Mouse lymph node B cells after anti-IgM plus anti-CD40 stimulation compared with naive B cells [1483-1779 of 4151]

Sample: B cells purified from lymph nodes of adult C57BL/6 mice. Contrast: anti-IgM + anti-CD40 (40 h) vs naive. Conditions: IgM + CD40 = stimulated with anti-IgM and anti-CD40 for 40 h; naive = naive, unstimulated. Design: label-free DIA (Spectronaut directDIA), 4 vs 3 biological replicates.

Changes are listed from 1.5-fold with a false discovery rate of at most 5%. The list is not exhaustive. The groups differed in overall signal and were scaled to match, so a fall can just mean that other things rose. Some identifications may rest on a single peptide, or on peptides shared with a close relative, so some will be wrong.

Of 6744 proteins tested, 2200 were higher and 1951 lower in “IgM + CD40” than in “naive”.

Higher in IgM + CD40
- Tti1 (TELO2-interacting protein 1 homolog) [3.5x, 4/4 agree, q=0.0003]
- Timm9 (Mitochondrial import inner membrane translocase subunit Tim9) [3.5x, 4/4 agree, q=5e-07]
- Ipo4 (Importin-4) [3.5x, 4/4 agree, q=3e-07]
- Bpnt2 (Golgi-resident adenosine 3',5'-bisphosphate 3'-phosphatase) [3.5x, 4/4 agree, q=1e-05]
- Eral1 (GTPase Era, mitochondrial) [3.5x, 4/4 agree, q=1e-05]
- Prmt5 (Protein arginine N-methyltransferase 5) [3.5x, 4/4 agree, q=0.001]
- Nudcd2 (NudC domain-containing protein 2) [3.5x, 4/4 agree, q=9e-07]
- Mettl2 (tRNA N(3)-cytidine methyltransferase METTL2) [3.5x, 4/4 agree, q=0.007]
- Trmt10a (tRNA methyltransferase 10 homolog A) [3.5x, 4/4 agree, q=0.01]
- Polr1c (DNA-directed RNA polymerases I and III subunit RPAC1) [3.5x, 4/4 agree, q=5e-07]
- Cyth4 (Cytohesin-4) [3.5x, 4/4 agree, q=5e-06]
- Zc3h12c (Probable ribonuclease ZC3H12C) [3.5x, 4/4 agree, q=0.0005]
- Dnajc24 (DnaJ homolog subfamily C member 24) [3.5x, 4/4 agree, q=8e-05]
- Nsa2 (Ribosome biogenesis protein NSA2 homolog) [3.5x, 4/4 agree, q=9e-07]
- Dgcr8 (Microprocessor complex subunit DGCR8) [3.5x, 4/4 agree, q=6e-06]
- Hsp90ab1 (Heat shock protein HSP 90-beta) [3.4x, 4/4 agree, q=5e-08]
- Mettl15 (12S rRNA N(4)-cytidine methyltransferase METTL15) [3.4x, 4/4 agree, q=0.0002]
- H2-Q8 (H-2 class I histocompatibility antigen, Q8 alpha chain) [3.4x, 4/4 agree, q=2e-05]
- Ddx20 (Probable ATP-dependent RNA helicase DDX20) [3.4x, 4/4 agree, q=2e-07]
- Nup62 (Nuclear pore glycoprotein p62) [3.4x, 4/4 agree, q=4e-06]
- Noc2l (Nucleolar complex protein 2 homolog) [3.4x, 4/4 agree, q=6e-07]
- Bola2 (BolA-like protein 2) [3.4x, 4/4 agree, q=4e-05]
- Usp34 (Ubiquitin carboxyl-terminal hydrolase 34) [3.4x, 4/4 agree, q=5e-06]
- Uqcc2 (Ubiquinol-cytochrome c reductase complex assembly factor 2) [3.4x, 4/4 agree, q=0.0001]
- Patj (InaD-like protein) [3.4x, 2/2 agree, q=0.009]
- Mrpl50 (Large ribosomal subunit protein mL50) [3.4x, 4/4 agree, q=4e-06]
- Map4k5 (Mitogen-activated protein kinase kinase kinase kinase 5) [3.4x, 4/4 agree, q=0.001]
- Rps8 (Small ribosomal subunit protein eS8) [3.4x, 4/4 agree, q=6e-08]
- Tcf25 (Ribosome quality control complex subunit TCF25) [3.4x, 4/4 agree, q=0.0005]
- Btf3 (Transcription factor BTF3) [3.4x, 4/4 agree, q=1e-07]
- Acaca (Acetyl-CoA carboxylase 1) [3.4x, 4/4 agree, q=1e-07]
- Rpl35 (Large ribosomal subunit protein uL29) [3.4x, 4/4 agree, q=4e-07]
- Syngr2 (Synaptogyrin-2) [3.4x, 4/4 agree, q=3e-05]
- Mtatp8 (ATP synthase F(0) complex subunit 8) [3.4x, 4/4 agree, q=0.0001]
- P10404 (MLV-related proviral Env polyprotein) [3.4x, 4/4 agree, q=0.04]
- Lonp2 (Lon protease homolog 2, peroxisomal) [3.4x, 4/4 agree, q=3e-05]
- Ybx1 (Y-box-binding protein 1) [3.4x, 4/4 agree, q=1e-06]
- Abhd6 (Monoacylglycerol lipase ABHD6) [3.4x, 4/4 agree, q=8e-05]
- Urgcp (Up-regulator of cell proliferation) [3.4x, 4/4 agree, q=0.007]
- Tmem41b (Transmembrane protein 41B) [3.4x, 4/4 agree, q=0.0002]
- Rrp15 (RRP15-like protein) [3.4x, 4/4 agree, q=2e-06]
- Mrps35 (Small ribosomal subunit protein mS35) [3.4x, 4/4 agree, q=1e-06]
- Hic2 (Hypermethylated in cancer 2 protein) [3.3x, 3/3 agree, q=9e-05]
- Tfb1m (Dimethyladenosine transferase 1, mitochondrial) [3.3x, 4/4 agree, q=5e-05]
- Eapp (E2F-associated phosphoprotein) [3.3x, 4/4 agree, q=0.0002]
- Slc2a3 (Solute carrier family 2, facilitated glucose transporter member 3) [3.3x, 4/4 agree, q=5e-05]
- Entpd6 (Ectonucleoside triphosphate diphosphohydrolase 6) [3.3x, 4/4 agree, q=0.007]
- Dennd4a (E9Q8DENN/MADD domain containing 4A) [3.3x, 4/4 agree, q=8e-06]
- Riok2 (Serine/threonine-protein kinase RIO2) [3.3x, 4/4 agree, q=8e-06]
- Orc4 (Origin recognition complex subunit 4) [3.3x, 4/4 agree, q=1e-05]
- Man1a2 (Mannosyl-oligosaccharide 1,2-alpha-mannosidase IB) [3.3x, 4/4 agree, q=6e-06]
- Gart (Trifunctional purine biosynthetic protein adenosine-3) [3.3x, 4/4 agree, q=3e-07]
- Rsl1d1 (Ribosomal L1 domain-containing protein 1) [3.3x, 4/4 agree, q=1e-07]
- H2ax (Histone H2AX) [3.3x, 4/4 agree, q=8e-05]
- Pabpc4 (Q6Polyadenylate-binding protein) [3.3x, 4/4 agree, q=5e-07]
- Gna11 (Guanine nucleotide-binding protein subunit alpha-11) [3.3x, 4/4 agree, q=0.0007]
- Mrpl3 (Large ribosomal subunit protein uL3m) [3.3x, 4/4 agree, q=1e-06]
- Rnf115 (E3 ubiquitin-protein ligase RNF115) [3.3x, 4/4 agree, q=3e-05]
- S100a10 (Protein S100-A10) [3.3x, 4/4 agree, q=0.007]
- Galnt7 (N-acetylgalactosaminyltransferase 7) [3.3x, 4/4 agree, q=0.0004]
- Tbl3 (Transducin beta-like protein 3) [3.3x, 4/4 agree, q=2e-07]
- Sppl2a (Signal peptide peptidase-like 2A) [3.3x, 4/4 agree, q=0.0007]
- Ktn1 (Kinectin) [3.3x, 4/4 agree, q=7e-07]
- Gins2 (DNA replication complex GINS protein PSF2) [3.3x, 4/4 agree, q=0.0001]
- Pgk2 (Phosphoglycerate kinase 2) [3.3x, 4/4 agree, q=7e-05]
- Utp4 (U3 small nucleolar RNA-associated protein 4 homolog) [3.3x, 4/4 agree, q=9e-06]
- Rpl8 (Large ribosomal subunit protein uL2) [3.3x, 4/4 agree, q=4e-07]
- Rpsa (Small ribosomal subunit protein uS2) [3.2x, 4/4 agree, q=3e-08]
- Naa10 (N-alpha-acetyltransferase 10) [3.2x, 4/4 agree, q=3e-07]
- Noc4l (Nucleolar complex protein 4 homolog) [3.2x, 4/4 agree, q=4e-07]
- Rpl37 (Large ribosomal subunit protein eL37) [3.2x, 4/4 agree, q=0.02]
- Mak16 (Protein MAK16 homolog) [3.2x, 4/4 agree, q=2e-07]
- Imp4 (U3 small nucleolar ribonucleoprotein protein IMP4) [3.2x, 4/4 agree, q=5e-07]
- Polr2l (DNA-directed RNA polymerases I, II, and III subunit RPABC5) [3.2x, 4/4 agree, q=8e-06]
- Srgap2 (SLIT-ROBO Rho GTPase-activating protein 2) [3.2x, 4/4 agree, q=0.001]
- Rpl27 (Large ribosomal subunit protein eL27) [3.2x, 4/4 agree, q=2e-07]
- Wdr75 (WD repeat-containing protein 75) [3.2x, 4/4 agree, q=3e-07]
- Drg2 (Developmentally-regulated GTP-binding protein 2) [3.2x, 4/4 agree, q=2e-06]
- Nfkb2 (Nuclear factor NF-kappa-B p100 subunit) [3.2x, 4/4 agree, q=1e-07]
- Odf2l (Protein BCAP) [3.2x, 3/3 agree, q=0.0003]
- Nenf (Neudesin) [3.2x, 4/4 agree, q=0.002]
- Naa50 (N-alpha-acetyltransferase 50) [3.2x, 4/4 agree, q=2e-07]
- Ogfod1 (Prolyl 3-hydroxylase OGFOD1) [3.2x, 4/4 agree, q=4e-06]
- Mphosph10 (U3 small nucleolar ribonucleoprotein protein MPP10) [3.2x, 4/4 agree, q=4e-07]
- Utp20 (Small subunit processome component 20 homolog) [3.2x, 4/4 agree, q=9e-08]
- Gnl3 (Guanine nucleotide-binding protein-like 3) [3.2x, 4/4 agree, q=4e-07]
- Clcn3 (H(+)/Cl(-) exchange transporter 3) [3.2x, 4/4 agree, q=0.002]
- Fundc2 (FUN14 domain-containing protein 2) [3.2x, 4/4 agree, q=5e-06]
- Ankib1 (Ankyrin repeat and IBR domain-containing protein 1) [3.2x, 4/4 agree, q=0.02]
- Ndrg1 (Protein NDRG1) [3.2x, 4/4 agree, q=8e-05]
- Orc3 (Origin recognition complex subunit 3) [3.2x, 4/4 agree, q=7e-07]
- Gm12250 (Interferon-gamma-inducible GTPase 10) [3.2x, 4/4 agree, q=9e-05]
- Arid3a (AT-rich interactive domain-containing protein 3A) [3.2x, 4/4 agree, q=9e-06]
- Memo1 (Protein MEMO1) [3.2x, 4/4 agree, q=7e-07]
- G3bp2 (Ras GTPase-activating protein-binding protein 2) [3.2x, 4/4 agree, q=3e-06]
- Srpra (Signal recognition particle receptor subunit alpha) [3.2x, 4/4 agree, q=2e-06]
- Naca (Nascent polypeptide-associated complex subunit alpha, muscle-specific form) [3.2x, 4/4 agree, q=1e-05]
- Rps26 (Small ribosomal subunit protein eS26) [3.1x, 4/4 agree, q=2e-05]
- Lamtor5 (Ragulator complex protein LAMTOR5) [3.1x, 4/4 agree, q=0.0008]
- Usp46 (Ubiquitin carboxyl-terminal hydrolase 46) [3.1x, 4/4 agree, q=0.0003]
- Rps19 (Small ribosomal subunit protein eS19) [3.1x, 4/4 agree, q=3e-07]
- Rpl26 (Large ribosomal subunit protein uL24) [3.1x, 4/4 agree, q=1e-06]
- Eif4h (Eukaryotic translation initiation factor 4H) [3.1x, 4/4 agree, q=6e-06]
- Mrpl40 (Large ribosomal subunit protein mL40) [3.1x, 4/4 agree, q=3e-05]
- Nxn (Nucleoredoxin) [3.1x, 4/4 agree, q=1e-05]
- Bdh1 (D-beta-hydroxybutyrate dehydrogenase, mitochondrial) [3.1x, 4/4 agree, q=0.0002]
- Eif3j2 (Eukaryotic translation initiation factor 3 subunit J-B) [3.1x, 4/4 agree, q=5e-07]
- Strap (Serine-threonine kinase receptor-associated protein) [3.1x, 4/4 agree, q=7e-08]
- Snap47 (Synaptosomal-associated protein 47) [3.1x, 4/4 agree, q=9e-05]
- Dnaaf5 (Dynein axonemal assembly factor 5) [3.1x, 4/4 agree, q=5e-05]
- Trafd1 (TRAF-type zinc finger domain-containing protein 1) [3.1x, 4/4 agree, q=0.0002]
- Mthfd1 (C-1-tetrahydrofolate synthase, cytoplasmic) [3.1x, 4/4 agree, q=2e-06]
- Gbp7 (Guanylate-binding protein 7) [3.1x, 4/4 agree, q=0.0009]
- Ifrd2 (Interferon-related developmental regulator 2) [3.1x, 4/4 agree, q=2e-05]
- Eif2s2 (Eukaryotic translation initiation factor 2 subunit 2) [3.1x, 4/4 agree, q=4e-07]
- Eef1akmt1 (EEF1A lysine methyltransferase 1) [3.1x, 4/4 agree, q=2e-05]
- Rpl17 (Large ribosomal subunit protein uL22) [3.1x, 4/4 agree, q=5e-07]
- Rbm19 (Probable RNA-binding protein 19) [3.1x, 4/4 agree, q=0.0002]
- Rps27 (Small ribosomal subunit protein eS27) [3.1x, 4/4 agree, q=8e-07]
- Papolg (Poly(A) polymerase gamma) [3.1x, 4/4 agree, q=0.002]
- Npm1 (Nucleophosmin) [3.1x, 4/4 agree, q=2e-06]
- Kif13b (A0A286Kinesin family member 13B) [3.1x, 4/4 agree, q=2e-06]
- Polr1g (DNA-directed RNA polymerase I subunit RPA34) [3.1x, 4/4 agree, q=6e-06]
- Dph5 (Diphthine methyl ester synthase) [3.1x, 4/4 agree, q=1e-05]
- Gabarapl2 (Gamma-aminobutyric acid receptor-associated protein-like 2) [3.1x, 4/4 agree, q=0.0003]
- Kif1b (Kinesin-like protein KIF1B) [3.1x, 3/3 agree, q=0.002]
- Zmym1 (A2A7Zinc finger, MYM domain containing 1) [3.1x, 4/4 agree, q=0.0001]
- Tmem259 (Membralin) [3.1x, 4/4 agree, q=0.002]
- Rpl28 (Large ribosomal subunit protein eL28) [3.1x, 4/4 agree, q=4e-07]
- Cfap298 (Cilia- and flagella-associated protein 298) [3.1x, 4/4 agree, q=0.0003]
- Cacybp (Calcyclin-binding protein) [3.1x, 4/4 agree, q=2e-07]
- Mtg1 (Mitochondrial ribosome-associated GTPase 1) [3x, 4/4 agree, q=0.0007]
- Rpl29 (Large ribosomal subunit protein eL29) [3x, 4/4 agree, q=5e-07]
- Stau1 (Double-stranded RNA-binding protein Staufen homolog 1) [3x, 4/4 agree, q=0.0001]
- Yrdc (Threonylcarbamoyl-AMP synthase) [3x, 4/4 agree, q=2e-06]
- Arpp19 (cAMP-regulated phosphoprotein 19) [3x, 4/4 agree, q=4e-06]
- Tgs1 (Trimethylguanosine synthase) [3x, 4/4 agree, q=2e-06]
- Sco2 (Protein SCO2 homolog, mitochondrial) [3x, 4/4 agree, q=0.0006]
- Atad1 (Outer mitochondrial transmembrane helix translocase) [3x, 4/4 agree, q=4e-07]
- Peds1 (Plasmanylethanolamine desaturase 1) [3x, 4/4 agree, q=0.001]
- Nfu1 (NFU1 iron-sulfur cluster scaffold homolog, mitochondrial) [3x, 4/4 agree, q=8e-07]
- Tpi1 (Triosephosphate isomerase) [3x, 4/4 agree, q=2e-07]
- Elp4 (Elongator complex protein 4) [3x, 4/4 agree, q=0.0002]
- Epm2aip1 (EPM2A-interacting protein 1) [3x, 4/4 agree, q=5e-05]
- Znf654 (Zinc finger protein 654) [3x, 4/4 agree, q=0.008]
- Rnaseh2b (Ribonuclease H2 subunit B) [3x, 4/4 agree, q=4e-07]
- Pgam1 (Phosphoglycerate mutase 1) [3x, 4/4 agree, q=6e-07]
- Lars1 (Leucine--tRNA ligase, cytoplasmic) [3x, 4/4 agree, q=1e-07]
- Traf4 (TNF receptor-associated factor 4) [3x, 4/4 agree, q=0.005]

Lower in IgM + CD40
- Bphl (Serine hydrolase BPHL) [3.4x, 4/4 agree, q=3e-05]
- Anxa5 (Annexin A5) [3.4x, 4/4 agree, q=3e-07]
- Cmas (N-acylneuraminate cytidylyltransferase) [3.4x, 4/4 agree, q=7e-07]
- Znf865 (Zinc finger protein 865) [3.4x, 4/4 agree, q=0.0004]
- Dhdh (Trans-1,2-dihydrobenzene-1,2-diol dehydrogenase) [3.4x, 4/4 agree, q=0.0003]
- Syne3 (Nesprin-3) [3.4x, 4/4 agree, q=1e-05]
- Cdipt (CDP-diacylglycerol--inositol 3-phosphatidyltransferase) [3.4x, 4/4 agree, q=1e-06]
- Acad10 (Acyl-CoA dehydrogenase family member 10) [3.4x, 4/4 agree, q=0.0002]
- Rad9a (Cell cycle checkpoint control protein RAD9A) [3.4x, 4/4 agree, q=0.02]
- Gtpbp3 (5-taurinomethyluridine-[tRNA] synthase subunit GTPB3, mitochondrial) [3.4x, 4/4 agree, q=0.0002]
- Pnpla7 (Patatin-like phospholipase domain-containing protein 7) [3.4x, 4/4 agree, q=3e-05]
- Smap2 (Stromal membrane-associated protein 2) [3.4x, 4/4 agree, q=6e-07]
- Acot2 (Acyl-coenzyme A thioesterase 2, mitochondrial) [3.4x, 4/4 agree, q=3e-07]
- Ferry3 (FERRY endosomal RAB5 effector complex subunit 3) [3.4x, 4/4 agree, q=9e-05]
- Enpp1 (Ectonucleotide pyrophosphatase/phosphodiesterase family member 1) [3.4x, 3/3 agree, q=0.0004]
- Foxj2 (Forkhead box protein J2) [3.4x, 2/2 agree, q=0.006]
- Rab2b (Ras-related protein Rab-2B) [3.4x, 4/4 agree, q=0.0001]
- Msl3 (MSL complex subunit 3) [3.4x, 4/4 agree, q=0.002]
- Cbr1 (Carbonyl reductase [NADPH] 1) [3.4x, 4/4 agree, q=5e-07]
- Fchsd2 (F-BAR and double SH3 domains protein 2) [3.4x, 4/4 agree, q=5e-06]
- Tfam (Transcription factor A, mitochondrial) [3.4x, 4/4 agree, q=3e-07]
- Atp5if1 (ATPase inhibitor, mitochondrial) [3.4x, 4/4 agree, q=7e-06]
- Slc25a12 (Electrogenic aspartate/glutamate antiporter SLC25A12, mitochondrial) [3.4x, 4/4 agree, q=7e-08]
- Irak2 (Interleukin-1 receptor-associated kinase-like 2) [3.4x, 4/4 agree, q=3e-05]
- Abhd12 (Lysophosphatidylserine lipase ABHD12) [3.4x, 4/4 agree, q=5e-06]
- N4bp2l1 (NEDD4-binding protein 2-like 1) [3.4x, 3/3 agree, q=0.009]
- Cnpy4 (Protein canopy homolog 4) [3.4x, 4/4 agree, q=2e-06]
- Sdf2 (Stromal cell-derived factor 2) [3.4x, 4/4 agree, q=0.003]
- Nceh1 (Neutral cholesterol ester hydrolase 1) [3.4x, 4/4 agree, q=8e-06]
- Ivd (Isovaleryl-CoA dehydrogenase, mitochondrial) [3.4x, 4/4 agree, q=1e-07]
- Spryd3 (E9Q9SPRY domain containing 3) [3.3x, 3/3 agree, q=0.0009]
- Gga2 (ADP-ribosylation factor-binding protein GGA2) [3.3x, 4/4 agree, q=3e-06]
- Prkag2 (5'-AMP-activated protein kinase subunit gamma-2) [3.3x, 4/4 agree, q=0.002]
- Blk (Tyrosine-protein kinase Blk) [3.3x, 4/4 agree, q=1e-05]
- Abhd14b (Putative protein-lysine deacylase ABHD14B) [3.3x, 4/4 agree, q=9e-05]
- Arhgef1 (Rho guanine nucleotide exchange factor 1) [3.3x, 4/4 agree, q=5e-08]
- Hsd17b11 (Estradiol 17-beta-dehydrogenase 11) [3.3x, 4/4 agree, q=8e-07]
- Mus81 (Structure-specific endonuclease subunit MUS81) [3.3x, 4/4 agree, q=0.0002]
- Dapk3 (Death-associated protein kinase 3) [3.3x, 4/4 agree, q=3e-05]
- Crem (cAMP-responsive element modulator) [3.3x, 4/4 agree, q=2e-06]
- Arhgap25 (Rho GTPase-activating protein 25) [3.3x, 4/4 agree, q=6e-08]
- Fli1 (Friend leukemia integration 1 transcription factor) [3.3x, 4/4 agree, q=1e-07]
- Acaa2 (3-ketoacyl-CoA thiolase, mitochondrial) [3.3x, 4/4 agree, q=6e-08]
- Engase (Cytosolic endo-beta-N-acetylglucosaminidase) [3.3x, 4/4 agree, q=1e-05]
- Apaf1 (Apoptotic protease-activating factor 1) [3.3x, 4/4 agree, q=5e-06]
- Fth1 (Ferritin heavy chain) [3.2x, 4/4 agree, q=5e-06]
- Tbc1d8b (TBC1 domain family member 8B) [3.2x, 4/4 agree, q=3e-05]
- Atp2a3 (Sarcoplasmic/endoplasmic reticulum calcium ATPase 3) [3.2x, 4/4 agree, q=6e-08]
- Coro7 (Coronin-7) [3.2x, 4/4 agree, q=3e-07]
- Hdac10 (Polyamine deacetylase HDAC10) [3.2x, 4/4 agree, q=3e-05]
- Ing1 (Inhibitor of growth protein 1) [3.2x, 4/4 agree, q=0.001]
- Unc119 (Protein unc-119 homolog A) [3.2x, 4/4 agree, q=8e-05]
- Cbx8 (Chromobox protein homolog 8) [3.2x, 2/2 agree, q=0.001]
- Pold4 (DNA polymerase delta subunit 4) [3.2x, 4/4 agree, q=5e-05]
- Plekho2 (Pleckstrin homology domain-containing family O member 2) [3.2x, 4/4 agree, q=2e-06]
- Pdpr (Pyruvate dehydrogenase phosphatase regulatory subunit, mitochondrial) [3.2x, 4/4 agree, q=7e-06]
- Picalm (Phosphatidylinositol-binding clathrin assembly protein) [3.2x, 4/4 agree, q=1e-06]
- Rassf2 (Ras association domain-containing protein 2) [3.2x, 4/4 agree, q=3e-07]
- Cnn2 (Calponin-2) [3.2x, 4/4 agree, q=2e-07]
- Hmga1 (High mobility group protein HMG-I/HMG-Y) [3.2x, 4/4 agree, q=4e-07]
- P2rx4 (P2X purinoceptor 4) [3.2x, 4/4 agree, q=0.0001]
- P33monox (Putative monooxygenase p33MONOX) [3.2x, 4/4 agree, q=0.04]
- Hmgb2 (High mobility group protein B2) [3.2x, 4/4 agree, q=1e-07]
- Q80X32 (UPF0461 protein C5orf24 homolog) [3.2x, 4/4 agree, q=4e-05]
- Tada2b (D3Z4Transcriptional adapter) [3.2x, 4/4 agree, q=2e-05]
- Esyt2 (Extended synaptotagmin-2) [3.2x, 4/4 agree, q=2e-05]
- Cotl1 (Coactosin-like protein) [3.2x, 4/4 agree, q=4e-08]
- Nfyc (Nuclear transcription factor Y subunit gamma) [3.2x, 4/4 agree, q=5e-07]
- Snx8 (Sorting nexin-8) [3.2x, 4/4 agree, q=4e-06]
- H1-3 (Histone H1.3) [3.2x, 4/4 agree, q=4e-07]
- Agap2 (Arf-GAP with GTPase, ANK repeat and PH domain-containing protein 2) [3.2x, 4/4 agree, q=1e-05]
- Add3 (Gamma-adducin) [3.2x, 4/4 agree, q=5e-07]
- Ago1 (Protein argonaute-1) [3.2x, 4/4 agree, q=2e-06]
- Msl1 (Male-specific lethal 1 homolog) [3.2x, 4/4 agree, q=0.0006]
- Hpcal1 (Hippocalcin-like protein 1) [3.2x, 3/3 agree, q=0.01]
- Terf1 (Telomeric repeat-binding factor 1) [3.2x, 4/4 agree, q=0.0002]
- Ppp1r11 (E3 ubiquitin-protein ligase PPP1R11) [3.1x, 4/4 agree, q=2e-06]
- Plg (Plasminogen) [3.1x, 3/3 agree, q=0.01]
- Hbb-b1 (Hemoglobin subunit beta-1) [3.1x, 4/4 agree, q=5e-06]
- Hdac4 (Histone deacetylase 4) [3.1x, 4/4 agree, q=0.001]
- Lbr (Delta(14)-sterol reductase LBR) [3.1x, 4/4 agree, q=6e-07]
- Sephs2 (Selenide, water dikinase 2) [3.1x, 4/4 agree, q=0.002]
- Fech (Ferrochelatase, mitochondrial) [3.1x, 4/4 agree, q=2e-06]
- Traf3ip3 (TRAF3-interacting JNK-activating modulator) [3.1x, 4/4 agree, q=4e-06]
- Ntaq1 (Protein N-terminal glutamine amidohydrolase) [3.1x, 3/3 agree, q=0.02]
- Add1 (Alpha-adducin) [3.1x, 4/4 agree, q=5e-07]
- Tpk1 (Thiamine pyrophosphokinase 1) [3.1x, 4/4 agree, q=0.0002]
- Dnttip1 (Deoxynucleotidyltransferase terminal-interacting protein 1) [3.1x, 4/4 agree, q=4e-06]
- Daxx (Death domain-associated protein 6) [3.1x, 4/4 agree, q=1e-05]
- Fcmr (Immunoglobulin mu Fc receptor) [3.1x, 4/4 agree, q=0.0003]
- P01786 (Ig heavy chain V region MOPC 47A) [3.1x, 4/4 agree, q=0.0007]
- Snrk (SNF-related serine/threonine-protein kinase) [3.1x, 3/3 agree, q=0.007]
- Glyr1 (Cytokine-like nuclear factor N-PAC) [3.1x, 4/4 agree, q=1e-07]
- Tmem19 (Transmembrane protein 19) [3.1x, 4/4 agree, q=0.01]
- Frmd8 (FERM domain-containing protein 8) [3.1x, 4/4 agree, q=5e-05]
- Hadh (Hydroxyacyl-coenzyme A dehydrogenase, mitochondrial) [3.1x, 4/4 agree, q=7e-07]
- Uba7 (Ubiquitin-like modifier-activating enzyme 7) [3.1x, 4/4 agree, q=8e-05]
- Myh11 (Myosin-11) [3.1x, 3/3 agree, q=0.003]
- Brd9 (Bromodomain-containing protein 9) [3.1x, 4/4 agree, q=4e-06]
- Ube2l6 (Ubiquitin/ISG15-conjugating enzyme E2 L6) [3.1x, 4/4 agree, q=0.04]
- Ctsa (Lysosomal protective protein) [3.1x, 4/4 agree, q=0.0003]
- Dmac2l (ATP synthase subunit s, mitochondrial) [3.1x, 3/3 agree, q=0.001]
- H1-5 (Histone H1.5) [3.1x, 4/4 agree, q=5e-07]
- Rprd1b (Regulation of nuclear pre-mRNA domain-containing protein 1B) [3.1x, 4/4 agree, q=3e-06]
- Afg1l (AFG1-like ATPase) [3.1x, 2/2 agree, q=0.0009]
- Lyst (Lysosomal-trafficking regulator) [3.1x, 4/4 agree, q=0.02]
- Dennd1a (DENN domain-containing protein 1A) [3.1x, 3/3 agree, q=0.02]
- Agpat1 (1-acyl-sn-glycerol-3-phosphate acyltransferase alpha) [3.1x, 4/4 agree, q=1e-05]
- Gatd3 (Glutamine amidotransferase-like class 1 domain-containing protein 3, mitochondrial) [3.1x, 4/4 agree, q=8e-07]
- Mindy1 (Ubiquitin carboxyl-terminal hydrolase MINDY-1) [3.1x, 4/4 agree, q=0.002]
- Csk (Tyrosine-protein kinase CSK) [3.1x, 4/4 agree, q=8e-08]
- Srbd1 (S1 RNA-binding domain-containing protein 1) [3.1x, 4/4 agree, q=2e-06]
- Gpx1 (Glutathione peroxidase 1) [3.1x, 4/4 agree, q=8e-06]
- Pknox1 (Homeobox protein PKNOX1) [3.1x, 4/4 agree, q=0.002]
- Brpf3 (Bromodomain and PHD finger-containing protein 3) [3x, 4/4 agree, q=0.0002]
- Rab5b (Ras-related protein Rab-5B) [3x, 4/4 agree, q=5e-07]
- Card6 (E9Caspase recruitment domain family, member 6) [3x, 4/4 agree, q=2e-05]
- Galt (Galactose-1-phosphate uridylyltransferase) [3x, 4/4 agree, q=5e-05]
- Ppp1r18 (Phostensin) [3x, 4/4 agree, q=9e-06]
- Ppp1r9b (Neurabin-2) [3x, 4/4 agree, q=0.0001]
- Trim14 (Tripartite motif-containing protein 14) [3x, 4/4 agree, q=0.0002]
- Ubac2 (Ubiquitin-associated domain-containing protein 2) [3x, 4/4 agree, q=7e-05]
- Elof1 (Transcription elongation factor 1 homolog) [3x, 4/4 agree, q=2e-05]
- Nudt15 (Nucleotide triphosphate diphosphatase NUDT15) [3x, 3/3 agree, q=0.006]
- Arid1b (AT-rich interactive domain-containing protein 1B) [3x, 4/4 agree, q=1e-06]
- Ttpal (Alpha-tocopherol transfer protein-like) [3x, 4/4 agree, q=1e-06]
- Wars2 (Tryptophan--tRNA ligase, mitochondrial) [3x, 4/4 agree, q=8e-05]
- Hmgn1 (Non-histone chromosomal protein HMG-14) [3x, 4/4 agree, q=2e-07]
- Cenpa (Histone H3-like centromeric protein A) [3x, 3/3 agree, q=3e-05]
- Ptbp3 (Polypyrimidine tract-binding protein 3) [3x, 4/4 agree, q=3e-07]
- Asrgl1 (Isoaspartyl peptidase/L-asparaginase) [3x, 4/4 agree, q=2e-06]
- Pip4p1 (Type 1 phosphatidylinositol 4,5-bisphosphate 4-phosphatase) [3x, 4/4 agree, q=1e-05]
- Aplf (Aprataxin and PNK-like factor) [3x, 4/4 agree, q=0.001]
- Znf524 (Zinc finger protein 524) [3x, 2/2 agree, q=0.005]
- Hsdl1 (Inactive hydroxysteroid dehydrogenase-like protein 1) [3x, 4/4 agree, q=1e-06]
- Ezr (Ezrin) [3x, 4/4 agree, q=2e-07]
- Gimap5 (GTPase IMAP family member 5) [3x, 4/4 agree, q=3e-07]
- Hexb (Beta-hexosaminidase subunit beta) [3x, 4/4 agree, q=6e-06]
- Pctp (Phosphatidylcholine transfer protein) [3x, 4/4 agree, q=7e-05]
- Sigirr (Single Ig IL-1-related receptor) [3x, 4/4 agree, q=9e-05]
- Smarca2 (SWI/SNF-related matrix-associated actin-dependent regulator of chromatin subfamily A member 2) [3x, 4/4 agree, q=5e-07]
- Rfx1 (MHC class II regulatory factor RFX1) [3x, 4/4 agree, q=1e-06]
- Msn (Moesin) [3x, 4/4 agree, q=5e-08]
- Coro1a (Coronin-1A) [3x, 4/4 agree, q=4e-08]
- Runx1 (Runt-related transcription factor 1) [2.9x, 4/4 agree, q=2e-06]
- Maf1 (Repressor of RNA polymerase III transcription MAF1 homolog) [2.9x, 4/4 agree, q=0.0003]
- Arel1 (Apoptosis-resistant E3 ubiquitin protein ligase 1) [2.9x, 4/4 agree, q=0.006]
- Comp (Cartilage oligomeric matrix protein) [2.9x, 2/2 agree, q=0.006]